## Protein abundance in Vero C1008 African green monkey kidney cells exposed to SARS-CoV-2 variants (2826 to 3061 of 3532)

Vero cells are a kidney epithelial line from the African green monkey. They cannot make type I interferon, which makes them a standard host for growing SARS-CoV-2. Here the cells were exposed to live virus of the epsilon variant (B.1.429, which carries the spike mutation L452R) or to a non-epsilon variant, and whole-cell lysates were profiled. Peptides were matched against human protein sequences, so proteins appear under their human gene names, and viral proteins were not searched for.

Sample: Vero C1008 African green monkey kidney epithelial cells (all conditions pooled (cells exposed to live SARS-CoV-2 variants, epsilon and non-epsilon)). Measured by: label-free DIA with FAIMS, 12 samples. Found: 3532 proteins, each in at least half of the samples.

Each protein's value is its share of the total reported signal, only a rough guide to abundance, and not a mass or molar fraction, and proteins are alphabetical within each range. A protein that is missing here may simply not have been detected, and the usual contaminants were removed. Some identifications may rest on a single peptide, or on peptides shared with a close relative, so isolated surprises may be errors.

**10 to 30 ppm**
gene name	protein name
ABCF3	ATP-binding cassette sub-family F member 3
ABHD16A	Phosphatidylserine lipase ABHD16A
ACAD9	Complex I assembly factor ACAD9, mitochondrial
ACSF2	Medium-chain acyl-CoA ligase ACSF2, mitochondrial
ACSS2	Acetyl-coenzyme A synthetase, cytoplasmic
ADARB1	Double-stranded RNA-specific editase 1
ADCK1	AarF domain-containing protein kinase 1
AKR1C3	Aldo-keto reductase family 1 member C3
ALAD	Delta-aminolevulinic acid dehydratase
ALDH1L1	Cytosolic 10-formyltetrahydrofolate dehydrogenase
AMPD2	AMP deaminase 2
ANK3	Ankyrin-3
ANKRD28	Serine/threonine-protein phosphatase 6 regulatory ankyrin repeat subunit A
ANKRD50	Ankyrin repeat domain-containing protein 50
APP	Amyloid-beta precursor protein
ARFGAP2	ADP-ribosylation factor GTPase-activating protein 2
ARFGEF1	Brefeldin A-inhibited guanine nucleotide-exchange protein 1
ARHGAP35	Rho GTPase-activating protein 35
ARID1A	AT-rich interactive domain-containing protein 1A
ASMTL	Probable bifunctional dTTP/UTP pyrophosphatase/methyltransferase protein
ATAD2	ATPase family AAA domain-containing protein 2
ATP2B4	Plasma membrane calcium-transporting ATPase 4
BCAR1	Breast cancer anti-estrogen resistance protein 1
BCL2L1	Bcl-2-like protein 1
BCLAF1	Bcl-2-associated transcription factor 1
BICD2	Protein bicaudal D homolog 2
BIN1	Myc box-dependent-interacting protein 1
BRAT1	Integrator complex assembly factor BRAT1
BRCC3	Lys-63-specific deubiquitinase BRCC36
BRD3	Bromodomain-containing protein 3
BRI3	Membrane protein BRI3
BUD23	18S rRNA (guanine-N(7))-methyltransferase
C19orf25	UPF0449 protein C19orf25
CAP2	Adenylyl cyclase-associated protein 2
CBX5	Chromobox protein homolog 5
CCDC93	Coiled-coil domain-containing protein 93
CDC73	Parafibromin
CHD8	Chromodomain-helicase-DNA-binding protein 8
CLASP1	CLIP-associating protein 1
CLTB	Clathrin light chain B
CMAS	N-acylneuraminate cytidylyltransferase
CMC1	COX assembly mitochondrial protein homolog
CNPY4	Protein canopy homolog 4
COASY	Bifunctional coenzyme A synthase
COL2A1	Collagen alpha-1(II) chain
COMMD1	COMM domain-containing protein 1
COMMD2	COMM domain-containing protein 2
COMMD3	COMM domain-containing protein 3
CORO7	Coronin-7
CSNK1D	Casein kinase I isoform delta
CSNK2B	Casein kinase II subunit beta
CTNNBL1	Beta-catenin-like protein 1
CTR9	RNA polymerase-associated protein CTR9 homolog
CTRC	Chymotrypsin-C
CUL4A	Cullin-4A
CYP20A1	Cytochrome P450 20A1
DBNL	Drebrin-like protein
DCAF13	DDB1- and CUL4-associated factor 13
DDA1	DET1- and DDB1-associated protein 1
DDB2	DNA damage-binding protein 2
DENND4C	DENN domain-containing protein 4C
DHX35	Probable ATP-dependent RNA helicase DHX35
DIDO1	Death-inducer obliterator 1
DIP2B	Disco-interacting protein 2 homolog B
DMXL2	DmX-like protein 2
DTYMK	Thymidylate kinase
ELMOD2	ELMO domain-containing protein 2
EMC7	Endoplasmic reticulum membrane protein complex subunit 7
ENAH	Protein enabled homolog
EPB41	Protein 4.1
EPN2	Epsin-2
ESRRA	Steroid hormone receptor ERR1
F8A1	40-kDa huntingtin-associated protein
FAM114A2	Protein FAM114A2
FERMT1	Fermitin family homolog 1
FHOD1	FH1/FH2 domain-containing protein 1
FNTA	Protein farnesyltransferase/geranylgeranyltransferase type-1 subunit alpha
FOXK1	Forkhead box protein K1
GALNS	N-acetylgalactosamine-6-sulfatase
GATB	Glutamyl-tRNA(Gln) amidotransferase subunit B, mitochondrial
GATC	Glutamyl-tRNA(Gln) amidotransferase subunit C, mitochondrial
GDAP1	Ganglioside-induced differentiation-associated protein 1
GDE1	Glycerophosphodiester phosphodiesterase 1
GIPC1	PDZ domain-containing protein GIPC1
GMPPA	Mannose-1-phosphate guanylyltransferase regulatory subunit alpha
GPX1	Glutathione peroxidase 1
GRHPR	Glyoxylate reductase/hydroxypyruvate reductase
GYS1	Glycogen [starch] synthase, muscle
H3-3A	Histone H3.3
HERC4	Probable E3 ubiquitin-protein ligase HERC4
HEXIM1	Protein HEXIM1
HIP1R	Huntingtin-interacting protein 1-related protein
HLA-H/HLA-A/HLA-C	Putative HLA class I histocompatibility antigen, alpha chain H
HMBS	Porphobilinogen deaminase
HMGN1	Non-histone chromosomal protein HMG-14
HOOK3	Protein Hook homolog 3
HPS6	BLOC-2 complex member HPS6
IMP4	U3 small nucleolar ribonucleoprotein protein IMP4
IMPDH1	Inosine-5'-monophosphate dehydrogenase 1
INPPL1	Phosphatidylinositol 3,4,5-trisphosphate 5-phosphatase 2
INTS14	Integrator complex subunit 14
ISOC2	Isochorismatase domain-containing protein 2
KHNYN	Protein KHNYN
KIAA2013	Uncharacterized protein KIAA2013
KIF1A	Kinesin-like protein KIF1A
KIF3A	Kinesin-like protein KIF3A
KIRREL1	Kin of IRRE-like protein 1
KRI1	Protein KRI1 homolog
LARS2	Leucine--tRNA ligase, mitochondrial
LIAS	Lipoyl synthase, mitochondrial
LIN7C	Protein lin-7 homolog C
LLGL2	LLGL scribble cell polarity complex component 2
LPIN1	Phosphatidate phosphatase LPIN1
LRCH2	Leucine-rich repeat and calponin homology domain-containing protein 2
LRRC57	Leucine-rich repeat-containing protein 57
LRRFIP1	Leucine-rich repeat flightless-interacting protein 1
LSM5	U6 snRNA-associated Sm-like protein LSm5
LUZP1	Leucine zipper protein 1
LZTFL1	Leucine zipper transcription factor-like protein 1
MAPK9	Mitogen-activated protein kinase 9
MBD1	Methyl-CpG-binding domain protein 1
MBNL1	Muscleblind-like protein 1
MEMO1	Protein MEMO1
MIA2	Melanoma inhibitory activity protein 2
MICAL3	[F-actin]-monooxygenase MICAL3
MICOS13	MICOS complex subunit MIC13
MNAT1	CDK-activating kinase assembly factor MAT1
MON2	Protein MON2 homolog
MRPL1	Large ribosomal subunit protein uL1m
MRPL34	Large ribosomal subunit protein bL34m
MRPL50	Large ribosomal subunit protein mL50
MRTO4	mRNA turnover protein 4 homolog
MTA3	Metastasis-associated protein MTA3
MTMR10	Myotubularin-related protein 10
MZT2B	Mitotic-spindle organizing protein 2B
NAGA	Alpha-N-acetylgalactosaminidase
NAPG	Gamma-soluble NSF attachment protein
NAXD	ATP-dependent (S)-NAD(P)H-hydrate dehydratase
NCAPH	Condensin complex subunit 2
NCLN	BOS complex subunit NCLN
NDRG2	Protein NDRG2
NDUFV1	NADH dehydrogenase [ubiquinone] flavoprotein 1, mitochondrial
NF1	Neurofibromin
NIP7	60S ribosome subunit biogenesis protein NIP7 homolog
NIPSNAP2	Protein NipSnap homolog 2
NKIRAS2	NF-kappa-B inhibitor-interacting Ras-like protein 2
NME6	Nucleoside diphosphate kinase 6
NMNAT1	Nicotinamide/nicotinic acid mononucleotide adenylyltransferase 1
NRDC	Nardilysin
NSA2	Ribosome biogenesis protein NSA2 homolog
NUP58	Nucleoporin p58/p45
OCIAD2	OCIA domain-containing protein 2
OSBPL10	Oxysterol-binding protein-related protein 10
PAF1	RNA polymerase II-associated factor 1 homolog
PAIP1	Polyadenylate-binding protein-interacting protein 1
PALM	Paralemmin-1
PARP4	Protein mono-ADP-ribosyltransferase PARP4
PARS2	Probable proline--tRNA ligase, mitochondrial
PBDC1	Protein PBDC1
PCCA	Propionyl-CoA carboxylase alpha chain, mitochondrial
PDCD4	Programmed cell death protein 4
PDLIM1	PDZ and LIM domain protein 1
PDLIM2	PDZ and LIM domain protein 2
PDZD11	PDZ domain-containing protein 11
PHF3	PHD finger protein 3
PHF5A	PHD finger-like domain-containing protein 5A
PHIP	PH-interacting protein
PHPT1	14 kDa phosphohistidine phosphatase
PKP4	Plakophilin-4
POGZ	Pogo transposable element with ZNF domain
POLG	DNA polymerase subunit gamma-1
POM121C/POM121	Nuclear envelope pore membrane protein POM 121C
PPCS	Phosphopantothenate--cysteine ligase
PPIF	Peptidyl-prolyl cis-trans isomerase F, mitochondrial
PPIL4	Peptidyl-prolyl cis-trans isomerase-like 4
PPP1R12C	Protein phosphatase 1 regulatory subunit 12C
PPP3CB/PPP3CA	Serine/threonine-protein phosphatase 2B catalytic subunit beta isoform
PPP6R3	Serine/threonine-protein phosphatase 6 regulatory subunit 3
PRKAA2/PRKAA1	5'-AMP-activated protein kinase catalytic subunit alpha-2
PRKAR2A/PRKAR2B	cAMP-dependent protein kinase type II-alpha regulatory subunit
PRKD2	Serine/threonine-protein kinase D2
PSMG4	Proteasome assembly chaperone 4
PTPN9	Tyrosine-protein phosphatase non-receptor type 9
RAB27B	Ras-related protein Rab-27B
RABEP1	Rab GTPase-binding effector protein 1
RABGGTA	Geranylgeranyl transferase type-2 subunit alpha
RBM10	RNA-binding protein 10
RBM8A	RNA-binding protein 8A
RELCH	RAB11-binding protein RELCH
RHOB	Rho-related GTP-binding protein RhoB
RPIA	Ribose-5-phosphate isomerase
RRP1B	Ribosomal RNA processing protein 1 homolog B
SCAF1	Splicing factor, arginine/serine-rich 19
SEC24A	Protein transport protein Sec24A
SEL1L	Protein sel-1 homolog 1
SIRT1	NAD-dependent protein deacetylase sirtuin-1
SLC27A4	Long-chain fatty acid transport protein 4
SLC35A4	SLC35A4 upstream open reading frame protein
SLC39A14	Metal cation symporter ZIP14
SLC4A4	Electrogenic sodium bicarbonate cotransporter 1
SNRNP40	U5 small nuclear ribonucleoprotein 40 kDa protein
SNRPF	Small nuclear ribonucleoprotein F
SPAST	Spastin
SSU72	RNA polymerase II subunit A C-terminal domain phosphatase SSU72
STAM2	Signal transducing adapter molecule 2
STAT6	Signal transducer and activator of transcription 6
SUZ12	Polycomb protein SUZ12
TAF6	Transcription initiation factor TFIID subunit 6
TBC1D15	TBC1 domain family member 15
TBCE	Tubulin-specific chaperone E
TECR	Very-long-chain enoyl-CoA reductase
TGFB1I1	Transforming growth factor beta-1-induced transcript 1 protein
THOC3	THO complex subunit 3
TJP2	Tight junction protein 2
TMED1	Transmembrane emp24 domain-containing protein 1
TRUB1	Pseudouridylate synthase TRUB1
TXLNA	Alpha-taxilin
UBFD1	Ubiquitin domain-containing protein UBFD1
UBL4A	Ubiquitin-like protein 4A
UFL1	E3 UFM1-protein ligase 1
UQCC1	Ubiquinol-cytochrome c reductase complex assembly factor 1
USP19	Ubiquitin carboxyl-terminal hydrolase 19
USP24	Ubiquitin carboxyl-terminal hydrolase 24
VKORC1	Vitamin K epoxide reductase complex subunit 1
VPS25	Vacuolar protein-sorting-associated protein 25
VPS52	Vacuolar protein sorting-associated protein 52 homolog
WASHC2A/WASHC2C	WASH complex subunit 2A
WDR35	WD repeat-containing protein 35
XPO5	Exportin-5
XYLT2	Xylosyltransferase 2
YTHDF2	YTH domain-containing family protein 2
ZC3H7B	Zinc finger CCCH domain-containing protein 7B
ZCCHC8	Zinc finger CCHC domain-containing protein 8
ZFAND5	AN1-type zinc finger protein 5
ZMYM3	Zinc finger MYM-type protein 3
ZNF800	Zinc finger protein 800